**ALKBH4 knockout versus parental human HEK293T cells: whole-cell proteome**

ALKBH4 is an Fe(II)/2-oxoglutarate-dependent demethylase reported to remove methyl groups from lysine 84 of actin and from N6-methyladenine in DNA. ALKBH4 was disrupted in HEK293T cells with CRISPR-Cas9 and compared with the parental line by SILAC, using both forward and reverse label assignments. The study proposes that losing ALKBH4 raises levels of the maintenance DNA methyltransferase DNMT1, which could silence some genes through promoter cytosine methylation.

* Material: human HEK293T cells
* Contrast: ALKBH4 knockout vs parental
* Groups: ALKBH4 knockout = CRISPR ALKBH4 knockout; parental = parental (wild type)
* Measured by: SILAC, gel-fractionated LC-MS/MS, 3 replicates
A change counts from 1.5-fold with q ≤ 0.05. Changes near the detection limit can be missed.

Of 2483 proteins compared, none was higher and 1 lower in “ALKBH4 knockout” than in “parental”.

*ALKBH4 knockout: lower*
Gene	Protein id	Name	Fold change
GSTP1	P09211	Glutathione S-transferase P	6x

The clearest change is glutathione S-transferase P (GSTP1), a detoxification enzyme whose gene promoter is a well-known target of CpG methylation silencing. The three replicates are repeat SILAC labelings of the same single knockout line, made with one guide RNA, and of the parental line. Clonal differences or off-target effects therefore cannot be ruled out.